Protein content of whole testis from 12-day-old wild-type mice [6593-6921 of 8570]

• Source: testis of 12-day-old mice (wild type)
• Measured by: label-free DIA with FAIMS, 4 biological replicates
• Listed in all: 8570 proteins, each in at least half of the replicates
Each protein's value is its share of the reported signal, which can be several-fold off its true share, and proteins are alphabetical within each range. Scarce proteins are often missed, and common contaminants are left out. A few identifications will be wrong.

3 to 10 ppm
gene name	description
2700097O09Rik	RIKEN cDNA 2700097O09 gene
Aagab	Alpha- and gamma-adaptin-binding protein p34
Abcb1a	ATP-dependent translocase ABCB1
Actr3b	Actin-related protein 3B
Afg2b	ATPase family gene 2 protein homolog B
Aggf1	Angiogenic factor with G patch and FHA domains 1
Ahi1	Jouberin
Alas1	5-aminolevulinate synthase, non-specific, mitochondrial
Alg6	Dolichyl pyrophosphate Man9GlcNAc2 alpha-1,3-glucosyltransferase
Ampd3	AMP deaminase 3
Anapc10	Anaphase-promoting complex subunit 10
Ankrd52	Serine/threonine-protein phosphatase 6 regulatory ankyrin repeat subunit C
Ap3m2	AP-3 complex subunit mu-2
Ap5z1	AP-5 complex subunit zeta-1
Apba1	Amyloid-beta A4 precursor protein-binding family A member 1
Arhgap21	Rho GTPase-activating protein 21
Arhgef10	Rho guanine nucleotide exchange factor 10
Arhgef4	Rho guanine nucleotide exchange factor 4
Arid3b	AT-rich interactive domain-containing protein 3B
Armcx2	Armadillo repeat-containing X-linked protein 2
Arx	Homeobox protein ARX
Atf7	Cyclic AMP-dependent transcription factor ATF-7
Atf7ip2	Activating transcription factor 7-interacting protein 2
Atg13	Autophagy-related protein 13
Atp11a	Phospholipid-transporting ATPase IH
Atp11b	Phospholipid-transporting ATPase IF
AU015836	AU015836 protein
Aven	Cell death regulator Aven
Bag3	BAG family molecular chaperone regulator 3
Bard1	BRCA1-associated RING domain protein 1
Bcl2	Apoptosis regulator Bcl-2
Bfar	Bifunctional apoptosis regulator
Cacul1	CDK2-associated and cullin domain-containing protein 1
Calhm2	Calcium homeostasis modulator protein 2
Camsap2	Calmodulin-regulated spectrin-associated protein 2
Ccdc134	Coiled-coil domain-containing protein 134
Ccdc43	Coiled-coil domain-containing protein 43
Ccdc51	Mitochondrial potassium channel
Cdin1	CDAN1-interacting nuclease 1
Cdk10	Cyclin-dependent kinase 10
Cdk12	Cyclin-dependent kinase 12
Cdkal1	Threonylcarbamoyladenosine tRNA methylthiotransferase
Cemip2	Cell surface hyaluronidase
Cenpi	Centromere protein I
Cep120	Centrosomal protein of 120 kDa
Cep290	Centrosomal protein of 290 kDa
Cep350	Centrosome-associated protein 350
Cep68	Centrosomal protein of 68 kDa
Cep76	Centrosomal protein of 76 kDa
Chd6	Chromodomain-helicase-DNA-binding protein 6
Chtf8	Chromosome transmission fidelity protein 8 homolog
Ciz1	CDKN1A interacting zinc finger protein 1
Cldnd1	Claudin domain-containing protein 1
Clic6	Chloride intracellular channel protein 6
Clip4	CAP-Gly domain-containing linker protein 4
Clspn	Claspin
Cmc1	COX assembly mitochondrial protein homolog
Cmpk2	UMP-CMP kinase 2, mitochondrial
Col16a1	Collagen alpha-1(XVI) chain
Cradd	Death domain-containing protein CRADD
Cramp1	Protein cramped-like
Cul9	Cullin-9
Cwf19l2	CWF19-like protein 2
Cyp27a1	Sterol 26-hydroxylase, mitochondrial
Cyp4f16	Cytochrome P450 CYP4F16
Cytip	Cytohesin-interacting protein
D17h6s53e	Uncharacterized protein C6orf47 homolog
Daglb	Diacylglycerol lipase-beta
Dcaf10	DDB1- and CUL4-associated factor 10
Degs1	Sphingolipid delta(4)-desaturase DES1
Dennd1a	DENN domain-containing protein 1A
Dnm1	Dynamin-1
Dot1l	Histone-lysine N-methyltransferase, H3 lysine-79 specific
Dzip3	E3 ubiquitin-protein ligase DZIP3
Elovl5	Very long chain fatty acid elongase 5
Emc10	ER membrane protein complex subunit 10
Enpp2	Autotaxin
Eogt	EGF domain-specific O-linked N-acetylglucosamine transferase
Epha4	Ephrin type-A receptor 4
Ephx2	Bifunctional epoxide hydrolase 2
Ercc4	DNA repair endonuclease XPF
Erf	ETS domain-containing transcription factor ERF
Exosc1	Exosome complex component CSL4
Fam118a	Protein FAM118A
Fam3a	Protein FAM3A
Farp2	FERM, ARHGEF and pleckstrin domain-containing protein 2
Fbxo42	F-box only protein 42
Fhip2b	FHF complex subunit HOOK-interacting protein 2B
Fig4	Polyphosphoinositide phosphatase
Frs2	Fibroblast growth factor receptor substrate 2
Frzb	Secreted frizzled-related protein 3
Furin	Furin
Ganc	Neutral alpha-glucosidase C
Gata6	Transcription factor GATA-6
Gbp2	Guanylate-binding protein 2
Ggact	Gamma-glutamylaminecyclotransferase
Ggcx	Vitamin K-dependent gamma-carboxylase
Ggnbp2	Gametogenetin-binding protein 2
Gm9	Predicted gene 9
Gramd1a	Protein Aster-A
Gtpbp8	GTP-binding protein 8
Hemk2	Methyltransferase HEMK2
Hnmt	Histamine N-methyltransferase
Ica1	Islet cell autoantigen 1
Icoslg	ICOS ligand
Ifih1	Interferon-induced helicase C domain-containing protein 1
Ift27	Intraflagellar transport protein 27 homolog
Igkv5-48	Immunoglobulin kappa variable 5-48
Igtp	Immunity-related GTPase family M protein 3
Ikbkg	NF-kappa-B essential modulator
Ing5	Inhibitor of growth protein 5
Insr	Insulin receptor
Itga9	Integrin alpha-9
Jak2	Tyrosine-protein kinase JAK2
Kat6a	Histone acetyltransferase KAT6A
Kbtbd2	Kelch repeat and BTB domain-containing protein 2
Klc3	Kinesin light chain 3
Klhdc3	Kelch domain-containing protein 3
Klhl15	Kelch-like protein 15
Klhl22	Kelch-like protein 22
Knop1	Lysine-rich nucleolar protein 1
Lats1	Serine/threonine-protein kinase LATS1
Lcat	Phosphatidylcholine-sterol acyltransferase
Ldlr	Low-density lipoprotein receptor
Limd2	LIM domain-containing protein 2
Limk2	LIM domain kinase 2
Lipt1	Lipoyl amidotransferase LIPT1, mitochondrial
Llgl2	LLGL scribble cell polarity complex component 2
Lmcd1	LIM and cysteine-rich domains protein 1
Lrrc17	Leucine-rich repeat-containing protein 17
Lrrc57	Leucine-rich repeat-containing protein 57
Ltbp1	Latent-transforming growth factor beta-binding protein 1
Luzp1	Leucine zipper protein 1
Ly75	Lymphocyte antigen 75
Lyrm7	Complex III assembly factor LYRM7
Mad2l1bp	MAD2L1-binding protein
Mageb18	Melanoma-associated antigen B18
Map4k3	Mitogen-activated protein kinase kinase kinase kinase 3
Mapk13	Mitogen-activated protein kinase 13
Marcksl1	MARCKS-related protein
Marf1	Meiosis regulator and mRNA stability factor 1
Mettl5	rRNA N(6)-adenosine-methyltransferase METTL5
Micall2	MICAL-like protein 2
Mis18a	Protein Mis18-alpha
Mitd1	MIT domain-containing protein 1
Mkrn1	E3 ubiquitin-protein ligase makorin-1
Mkrn2	E3 ubiquitin-protein ligase makorin-2
Mllt6	Myeloid/lymphoid or mixed-lineage leukemia
Mrgbp	MRG/MORF4L-binding protein
Mrpl52	Large ribosomal subunit protein mL52
Msantd2	Myb/SANT-like DNA-binding domain-containing protein 2
Mtbp	Mdm2-binding protein
Mtg1	Mitochondrial ribosome-associated GTPase 1
Mtmr10	Myotubularin-related protein 10
Mtrr	Methionine synthase reductase
Mvb12a	Multivesicular body subunit 12A
Myl3	Myosin light chain 3
N4bp2	NEDD4 binding protein 2
N4bp2l2	NEDD4-binding protein 2-like 2
Naaa	N-acylethanolamine-hydrolyzing acid amidase
Nbeal1	Neurobeachin like 1
Necab2	N-terminal EF-hand calcium-binding protein 2
Neu1	Sialidase-1
Nherf2	Na(+)/H(+) exchange regulatory cofactor NHE-RF2
Nkiras1	NF-kappa-B inhibitor-interacting Ras-like protein 1
Nol12	Nucleolar protein 12
Nopchap1	NOP protein chaperone 1
Notch2	Neurogenic locus notch homolog protein 2
Nova1	RNA-binding protein Nova-1
Nprl2	GATOR1 complex protein NPRL2
Nptx2	Neuronal pentraxin-2
Nr2c2	Nuclear receptor subfamily 2 group C member 2
Nsd3	Histone-lysine N-methyltransferase NSD3
Nsmaf	Protein FAN
Nup42	Nucleoporin NUP42
Olfml3	Olfactomedin-like protein 3
Osbpl10	Oxysterol-binding protein-related protein 10
Osbpl7	Oxysterol-binding protein
Oxsm	3-oxoacyl-[acyl-carrier-protein] synthase, mitochondrial
Pabir1	P2R1A-PPP2R2A-interacting phosphatase regulator 1
Parp4	Protein mono-ADP-ribosyltransferase PARP4
Pbx1	Pre-B-cell leukemia transcription factor 1
Pced1b	PC-esterase domain-containing protein 1B
Pcgf1	Polycomb group RING finger protein 1
Pcyt1b	Choline-phosphate cytidylyltransferase B
Pex7	Peroxisomal targeting signal 2 receptor
Pfkfb4	6-phosphofructo-2-kinase/fructose-2,6-bisphosphatase 4
Pfkp	ATP-dependent 6-phosphofructokinase, platelet type
Pgm5	Phosphoglucomutase-like protein 5
Pick1	PRKCA-binding protein
Pigh	Phosphatidylinositol N-acetylglucosaminyltransferase subunit H
Pign	GPI ethanolamine phosphate transferase 1
Pik3ca	Phosphatidylinositol 4,5-bisphosphate 3-kinase catalytic subunit alpha isoform
Pipox	Peroxisomal sarcosine oxidase
Plaat3	Phospholipase A and acyltransferase 3
Plac1	Placenta-specific protein 1
Plce1	1-phosphatidylinositol 4,5-bisphosphate phosphodiesterase epsilon-1
Plekha3	Pleckstrin homology domain-containing family A member 3
Plekho1	Pleckstrin homology domain-containing family O member 1
Polg2	DNA polymerase subunit gamma-2
Polr1e	DNA-directed RNA polymerase I subunit RPA49
Ppp1r37	Protein phosphatase 1 regulatory subunit 37
Ppp2r3d	Serine/threonine-protein phosphatase 2A regulatory subunit B'' subunit delta
Prkab1	5'-AMP-activated protein kinase subunit beta-1
Prr12	Proline-rich protein 12
Psma8	Proteasome subunit alpha type-8
Ptar1	Protein prenyltransferase alpha subunit repeat containing 1
Ptdss1	Phosphatidylserine synthase 1
Ptpn6	Tyrosine-protein phosphatase non-receptor type 6
Q3TTL0	Uncharacterized protein C3orf38 homolog
Q8BN57	Protein C3orf33 homolog
Q99KU6	Bombesin receptor-activated protein C6orf89 homolog
Rbfa	Putative ribosome-binding factor A, mitochondrial
Rbl1	Retinoblastoma-like protein 1
Rcbtb2	RCC1 and BTB domain-containing protein 2
Rcsd1	CapZ-interacting protein
Reep3	Receptor expression-enhancing protein 3
Rffl	E3 ubiquitin-protein ligase rififylin
Rfx5	DNA-binding protein Rfx5
Rgp1	RAB6A-GEF complex partner protein 2
Ric1	Guanine nucleotide exchange factor subunit RIC1
Rimklb	Beta-citrylglutamate synthase B
Rin3	Ras and Rab interactor 3
Rlf	Rearranged L-myc fusion sequence
Rnf135	E3 ubiquitin-protein ligase RNF135
Rnf187	E3 ubiquitin-protein ligase RNF187
Ropn1l	Ropporin-1-like protein
Rp2	Protein XRP2
Rpgrip1l	Protein fantom
Rpl22l1	Ribosomal protein eL22-like 1
Rplp1	Large ribosomal subunit protein P1
Rpp21	Ribonuclease P protein subunit p21
Rrp15	RRP15-like protein
Rrp36	Ribosomal RNA processing protein 36 homolog
Rspry1	RING finger and SPRY domain-containing protein 1
Rsrc1	Serine/Arginine-related protein 53
Secisbp2l	Selenocysteine insertion sequence-binding protein 2-like
Sema5b	Semaphorin-5B
Septin1	Septin-1
Septin4	Septin-4
Serpina3k	Serine protease inhibitor A3K
Setdb2	Histone-lysine N-methyltransferase SETDB2
Sfmbt1	Scm-like with four MBT domains protein 1
Sh3bgr	SH3 domain-binding glutamic acid-rich protein
Sh3bp2	SH3 domain-binding protein 2
Sh3bp5l	SH3 domain-binding protein 5-like
Shoc1	Protein shortage in chiasmata 1 ortholog
Siae	Sialate O-acetylesterase
Sirpa	Tyrosine-protein phosphatase non-receptor type substrate 1
Slc26a7	Anion exchange transporter
Slc35b3	Adenosine 3'-phospho 5'-phosphosulfate transporter 2
Slc38a7	Sodium-coupled neutral amino acid transporter 7
Slc41a3	Solute carrier family 41 member 3
Smad1	Mothers against decapentaplegic homolog 1
Smdt1	Essential MCU regulator, mitochondrial
Smpd1	Sphingomyelin phosphodiesterase
Sox9	Transcription factor SOX-9
Sp1	Transcription factor Sp1
Sp2	Transcription factor Sp2
Sparcl1	SPARC-like protein 1
Sphk1	Sphingosine kinase 1
Srp19	Signal recognition particle 19 kDa protein
Ssh1	Protein phosphatase Slingshot homolog 1
Stard9	StAR-related lipid transfer protein 9
Steep1	STING ER exit protein
Syt7	Synaptotagmin-7
Szt2	KICSTOR complex protein SZT2
Tab3	TGF-beta-activated kinase 1 and MAP3K7-binding protein 3
Tanc2	Protein TANC2
Tbc1d32	Protein broad-minded
Tcf3	Transcription factor E2-alpha
Tcn2	Transcobalamin-2
Tecpr1	Tectonin beta-propeller repeat-containing protein 1
Tgs1	Trimethylguanosine synthase
Timp2	Metalloproteinase inhibitor 2
Tmcc3	Transmembrane and coiled-coil domain protein 3
Tmed8	Protein TMED8
Tmem104	Transmembrane protein 104
Tmem131	Transmembrane protein 131
Tmem168	Transmembrane protein 168
Tmsb10	Thymosin beta-10
Tmtc2	Protein O-mannosyl-transferase TMTC2
Tnrc6a	Trinucleotide repeat-containing gene 6A protein
Tppp	Tubulin polymerization-promoting protein
Trim3	Tripartite motif-containing protein 3
Trio	Triple functional domain protein
Trmu	Mitochondrial tRNA-specific 2-thiouridylase 1
Tspyl2	Testis-specific Y-encoded-like protein 2
Ttyh1	Protein tweety homolog 1
Tubgcp5	Gamma-tubulin complex component 5
Tut7	Terminal uridylyltransferase 7
Ube2j2	Ubiquitin-conjugating enzyme E2 J2
Ubp1	Upstream-binding protein 1
Ulk1	Serine/threonine-protein kinase ULK1
Ulk3	Serine/threonine-protein kinase ULK3
Unc13d	Protein unc-13 homolog D
Usb1	U6 snRNA phosphodiesterase 1
Usp25	Ubiquitin carboxyl-terminal hydrolase 25
Usp31	ubiquitinyl hydrolase 1
Usp37	Ubiquitin carboxyl-terminal hydrolase 37
Usp38	Ubiquitin carboxyl-terminal hydrolase 38
Usp42	Ubiquitin carboxyl-terminal hydrolase 42
Vav1	Proto-oncogene vav
Vps37c	Vacuolar protein sorting-associated protein 37C
Wdr45	WD repeat domain phosphoinositide-interacting protein 4
Wdsub1	WD repeat, SAM and U-box domain-containing protein 1
Wee1	Wee1-like protein kinase
Whr1	Winged helix repair factor 1
Wnk4	Serine/threonine-protein kinase WNK4
Wrn	Bifunctional 3'-5' exonuclease/ATP-dependent helicase WRN
Ybx2	Y-box-binding protein 2
Zbtb16	Zinc finger and BTB domain containing 16
Zbtb7a	Zinc finger and BTB domain-containing protein 7A
Zc3h3	Zinc finger CCCH domain-containing protein 3
Zcchc3	Zinc finger CCHC domain-containing protein 3
Zcchc7	Zinc finger CCHC domain-containing protein 7
Zfand3	AN1-type zinc finger protein 3
Zfp362	Zinc finger protein 362
Zfp37	Zinc finger protein 37
Zfp91	E3 ubiquitin-protein ligase ZFP91
Zfyve16	Zinc finger FYVE domain-containing protein 16
Zfyve9	Zinc finger FYVE domain-containing protein
Znf24	Zinc finger protein 24
Znf346	Zinc finger protein 346
Znf385a	Zinc finger protein 385A
Znf414	Zinc finger protein 414
Znf516	Zinc finger protein 516
Znf532	Zinc finger protein 532
Znhit3	Zinc finger HIT domain-containing protein 3